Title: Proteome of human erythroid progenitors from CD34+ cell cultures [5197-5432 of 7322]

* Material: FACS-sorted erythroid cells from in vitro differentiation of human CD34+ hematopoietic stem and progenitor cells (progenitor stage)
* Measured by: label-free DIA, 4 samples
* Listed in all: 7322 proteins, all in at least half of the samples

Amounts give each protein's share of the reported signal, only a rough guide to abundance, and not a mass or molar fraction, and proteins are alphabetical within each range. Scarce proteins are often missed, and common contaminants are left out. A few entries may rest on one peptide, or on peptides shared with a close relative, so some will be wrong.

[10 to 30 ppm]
AKT2 (RAC-beta serine/threonine-protein kinase); APOL2 (Apolipoprotein L2); ARAF (Serine/threonine-protein kinase A-Raf); ASRGL1 (Isoaspartyl peptidase/L-asparaginase); BRAF (Isoform of P15056, Serine/threonine-protein kinase B-raf); C1QB (Complement C1q subcomponent subunit B); CASP1 (Caspase-1); CDC37L1 (Hsp90 co-chaperone Cdc37-like 1); CENPK (Centromere protein K); CIAO3 (Cytosolic iron-sulfur assembly component 3); CRYL1 (Lambda-crystallin homolog); DNAJC16 (DnaJ homolog subfamily C member 16); DNTTIP1 (Deoxynucleotidyltransferase terminal-interacting protein 1); DPYD (Dihydropyrimidine dehydrogenase [NADP(+)]); EEF1AKMT4/EEF1AKMT4-ECE2 (EEF1A lysine methyltransferase 4); FAM117A (Protein FAM117A); FARS2 (Phenylalanine--tRNA ligase, mitochondrial); FOXJ3 (Forkhead box protein J3); GMEB2 (Glucocorticoid modulatory element-binding protein 2); IFNGR1 (Interferon gamma receptor 1); ITSN2 (Intersectin-2); LENG8 (Leukocyte receptor cluster member 8); LRP10 (Low-density lipoprotein receptor-related protein 10); LYSMD2 (LysM and putative peptidoglycan-binding domain-containing protein 2); METTL17 (Ribosome assembly protein METTL17, mitochondrial); MIA2 (Melanoma inhibitory activity protein 2); MND1 (Meiotic nuclear division protein 1 homolog); MPV17L2 (Mpv17-like protein 2); MTHFSD (Methenyltetrahydrofolate synthase domain-containing protein); NCF4 (Neutrophil cytosol factor 4).
NDUFAF5 (Arginine-hydroxylase NDUFAF5, mitochondrial); NSRP1 (Nuclear speckle splicing regulatory protein 1); OSTM1 (Osteopetrosis-associated transmembrane protein 1); PHF3 (PHD finger protein 3); PHOSPHO1 (Phosphoethanolamine/phosphocholine phosphatase); PIGH (Phosphatidylinositol N-acetylglucosaminyltransferase subunit H); PIKFYVE (1-phosphatidylinositol 3-phosphate 5-kinase); PLA2G4A (Cytosolic phospholipase A2); PLCG2 (1-phosphatidylinositol 4,5-bisphosphate phosphodiesterase gamma-2); POLR1H (DNA-directed RNA polymerase I subunit RPA12); PON1 (Serum paraoxonase/arylesterase 1); PPHLN1 (Periphilin-1); PPP1R11 (E3 ubiquitin-protein ligase PPP1R11); PSMC3IP (Homologous-pairing protein 2 homolog); RAB23 (Ras-related protein Rab-23); RABEP2 (Rab GTPase-binding effector protein 2); RAPGEF2 (Rap guanine nucleotide exchange factor 2); RCCD1 (RCC1 domain-containing protein 1); RFLNB (Refilin-B); RMC1 (Regulator of MON1-CCZ1 complex); RTN4IP1 (NAD(P)H oxidoreductase RTN4IP1, mitochondrial); SDF4 (45 kDa calcium-binding protein); SDR39U1 (Epimerase family protein SDR39U1); SH3BGRL2 (SH3 domain-binding glutamic acid-rich-like protein 2); SHPK (Sedoheptulokinase); SMYD5 (Protein-lysine N-trimethyltransferase SMYD5); SNX11 (Sorting nexin-11); SQLE (Squalene monooxygenase); TBC1D10B (TBC1 domain family member 10B); TRNAU1AP (tRNA selenocysteine 1-associated protein 1).
UHRF2 (E3 ubiquitin-protein ligase UHRF2); UNK (RING finger protein unkempt homolog); VPS11 (Vacuolar protein sorting-associated protein 11 homolog); XPO6 (Exportin-6).

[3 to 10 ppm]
ABRAXAS1 (BRCA1-A complex subunit Abraxas 1); ACD (Adrenocortical dysplasia protein homolog); ACTR8 (Actin-related protein 8); ACYP2 (Acylphosphatase-2); ANAPC4 (Anaphase-promoting complex subunit 4); ANKZF1 (tRNA endonuclease ANKZF1); ARL5B (ADP-ribosylation factor-like protein 5B); ATAD5 (ATPase family AAA domain-containing protein 5); ATN1 (Atrophin-1); ATP11A (Phospholipid-transporting ATPase IH); BNIP2 (BCL2/adenovirus E1B 19 kDa protein-interacting protein 2); BNIP3L (BCL2/adenovirus E1B 19 kDa protein-interacting protein 3-like); BPTF (Nucleosome-remodeling factor subunit BPTF); BRAT1 (Integrator complex assembly factor BRAT1); BST1 (ADP-ribosyl cyclase/cyclic ADP-ribose hydrolase 2); BTRC (F-box/WD repeat-containing protein 1A); C17orf49 (Isoform of Q8IXM2, Chromosome 17 open reading frame 49); C18orf21 (UPF0711 protein C18orf21); C1GALT1 (Glycoprotein-N-acetylgalactosamine 3-beta-galactosyltransferase 1).
C1orf122 (Uncharacterized protein C1orf122); CAMKK2 (Calcium/calmodulin-dependent protein kinase kinase 2); CAPN2 (Calpain-2 catalytic subunit); CARD9 (Caspase recruitment domain-containing protein 9); CASP9 (Caspase-9); CCDC174 (Coiled-coil domain-containing protein 174); CCDC71L (Coiled-coil domain-containing protein 71L); CCNL2 (Cyclin-L2); CD300A (CMRF35-like molecule 8); CD70 (CD70 antigen); CDC26 (Anaphase-promoting complex subunit CDC26); CDCA2 (Cell division cycle-associated protein 2); CENPM (Centromere protein M); CEP85 (Centrosomal protein of 85 kDa); CHCHD6 (MICOS complex subunit MIC25); CHPF2 (Chondroitin sulfate glucuronyltransferase); CLIP1 (CAP-Gly domain-containing linker protein 1); CMTM5 (CKLF-like MARVEL transmembrane domain-containing protein 5); COG8 (Conserved oligomeric Golgi complex subunit 8).
COX18 (Cytochrome c oxidase assembly protein COX18, mitochondrial); DBN1 (Drebrin); DCP2 (m7GpppN-mRNA hydrolase); DDA1 (DET1- and DDB1-associated protein 1); DDX11L8/DDX11 (Putative ATP-dependent DNA helicase DDX11-like protein 8); DOCK10 (Dedicator of cytokinesis protein 10); DPF3 (Zinc finger protein DPF3); DPP4 (Dipeptidyl peptidase 4); ELMSAN1 (Isoform of Q6PJG2, ELM2 and SANT domain-containing protein 1); ERCC2 (General transcription and DNA repair factor IIH helicase subunit XPD); FAM120B (Constitutive coactivator of peroxisome proliferator-activated receptor gamma); FAM234A (Protein FAM234A); FCHO1 (F-BAR domain only protein 1); FGFR1OP2 (FGFR1 oncogene partner 2); FHIT (Bis(5'-adenosyl)-triphosphatase); FOCAD (Isoform of Q5VW36, Focadhesin); FOXK1 (Forkhead box protein K1); FPGS (Folylpolyglutamate synthase, mitochondrial); GABPB1 (GA-binding protein subunit beta-1).
GDAP2 (Ganglioside-induced differentiation-associated protein 2); GDE1 (Glycerophosphodiester phosphodiesterase 1); GOLGA6L10 (Isoform of A6NI86, Golgin subfamily A member 6-like protein 10); GOSR1 (Isoform of O95249, Golgi SNAP receptor complex member 1); GPCPD1 (Glycerophosphocholine phosphodiesterase GPCPD1); GTF2H1 (General transcription factor IIH subunit 1); GTF2H3 (General transcription factor IIH subunit 3); GTPBP3 (5-taurinomethyluridine-[tRNA] synthase subunit GTPB3, mitochondrial); H7C0S8 (Argininosuccinate lyase); HEMK2 (Methyltransferase HEMK2); HHEX (Hematopoietically-expressed homeobox protein HHEX); HINT3 (Adenosine 5'-monophosphoramidase HINT3); HJURP (Holliday junction recognition protein); HMG20B (SWI/SNF-related matrix-associated actin-dependent regulator of chromatin subfamily E member 1-related); HSDL1 (Inactive hydroxysteroid dehydrogenase-like protein 1); HSPG2 (Basement membrane-specific heparan sulfate proteoglycan core protein); HYAL3 (Hyaluronidase-3); IFNAR1 (Interferon alpha/beta receptor 1); IGFBP7 (Insulin-like growth factor-binding protein 7).
IGFLR1 (IGF-like family receptor 1); IMPACT (Protein IMPACT); ISG15 (Ubiquitin-like protein ISG15); KANK2 (KN motif and ankyrin repeat domain-containing protein 2); KATNB1 (Katanin p80 WD40 repeat-containing subunit B1); KCT2 (Keratinocyte-associated transmembrane protein 2); KHDC4 (KH homology domain-containing protein 4); KIAA0930 (Uncharacterized protein KIAA0930); MCUR1 (Mitochondrial calcium uniporter regulator 1); MED27 (Mediator of RNA polymerase II transcription subunit 27); MICAL2 ([F-actin]-monooxygenase MICAL2); MKNK1 (MAP kinase-interacting serine/threonine-protein kinase 1); MSL1 (Male-specific lethal 1 homolog); MTERF3 (Transcription termination factor 3, mitochondrial); MTFR2 (Mitochondrial fission regulator 2); MYEF2 (Myelin expression factor 2); MYH14 (Myosin-14); MYL6B (Myosin light chain 6B); NAGLU (Alpha-N-acetylglucosaminidase).
NRROS (Transforming growth factor beta activator LRRC33); ODF2 (Outer dense fiber protein 2); ORC6 (Origin recognition complex subunit 6); OSBPL3 (Oxysterol-binding protein-related protein 3); OTUD4 (OTU domain-containing protein 4); PCF11 (Pre-mRNA cleavage complex 2 protein Pcf11); PCYOX1L (Prenylcysteine oxidase 1-like); PDPK1 (3-phosphoinositide-dependent protein kinase 1); PEX16 (Peroxisomal membrane protein PEX16); PFKFB2 (6-phosphofructo-2-kinase/fructose-2,6-bisphosphatase 2); PGPEP1 (Pyroglutamyl-peptidase 1); PHACTR2 (Phosphatase and actin regulator 2); PHKA2 (Phosphorylase b kinase regulatory subunit alpha, liver isoform); PIGBOS1 (Protein PIGBOS1); PLA2G15 (Lysosomal phospholipase A and acyltransferase); PLCB2 (1-phosphatidylinositol 4,5-bisphosphate phosphodiesterase beta-2); PLXNC1 (Plexin-C1); PMF1 (Polyamine-modulated factor 1); PPFIA1 (Liprin-alpha-1).
PRKCQ (Protein kinase C theta type); PRXL2A (Peroxiredoxin-like 2A); PSD4 (PH and SEC7 domain-containing protein 4); PSMG4 (Proteasome assembly chaperone 4); RASGRP2 (RAS guanyl-releasing protein 2); RASSF2 (Ras association domain-containing protein 2); RBM15B (Putative RNA-binding protein 15B); RBM4B (RNA-binding protein 4B); RCSD1 (CapZ-interacting protein); RGCC (Regulator of cell cycle RGCC); RING1 (E3 ubiquitin-protein ligase RING1); RIOK3 (Serine/threonine-protein kinase RIO3); RIOX2 (Ribosomal oxygenase 2); RNF113A (E3 ubiquitin-protein ligase RNF113A); RPRD2 (Regulation of nuclear pre-mRNA domain-containing protein 2); RPS6KA4 (Ribosomal protein S6 kinase alpha-4); RRN3 (RNA polymerase I-specific transcription initiation factor RRN3); SCRN3 (Secernin-3); SDF2 (Stromal cell-derived factor 2).
SLC11A2 (Natural resistance-associated macrophage protein 2); SLC18B1 (MFS-type transporter SLC18B1); SLC25A40 (Mitochondrial glutathione transporter SLC25A40); SLC31A1 (High affinity copper uptake protein 1); SLC35A1 (CMP-sialic acid transporter); SMIM8 (Small integral membrane protein 8); SNAPC5 (snRNA-activating protein complex subunit 5); SPINDOC (Spindlin interactor and repressor of chromatin-binding protein); STRN4 (Striatin-4); SYNE3 (Nesprin-3); SYNJ1 (Synaptojanin-1); SYVN1 (E3 ubiquitin-protein ligase synoviolin); TADA1 (Transcriptional adapter 1); TAF4 (Transcription initiation factor TFIID subunit 4); TCAF1 (TRPM8 channel-associated factor 1); TCEAL3 (Transcription elongation factor A protein-like 3); TLE5 (TLE family member 5); TMEM222 (Transmembrane protein 222); TMEM38B (Trimeric intracellular cation channel type B).
TRAPPC12 (Trafficking protein particle complex subunit 12); TRAPPC2/TRAPPC2B (Trafficking protein particle complex subunit 2); TRIM11 (E3 ubiquitin-protein ligase TRIM11); TRIM22 (E3 ubiquitin-protein ligase TRIM22); TRIP10 (Cdc42-interacting protein 4); UNC119B (Protein unc-119 homolog B); VHL (von Hippel-Lindau disease tumor suppressor); VPS37A (Vacuolar protein sorting-associated protein 37A); VPS50 (Syndetin); VPS8 (Vacuolar protein sorting-associated protein 8 homolog); VRK2 (Serine/threonine-protein kinase VRK2); WDR45 (WD repeat domain phosphoinositide-interacting protein 4); WDR73 (Integrator complex assembly factor WDR73); WDR83 (WD repeat domain-containing protein 83); WDR91 (WD repeat-containing protein 91); YAF2 (YY1-associated factor 2); YIPF6 (Protein YIPF6); ZMIZ1 (Zinc finger MIZ domain-containing protein 1); ZMYM4 (Zinc finger MYM-type protein 4).
ZNF768 (Zinc finger protein 768).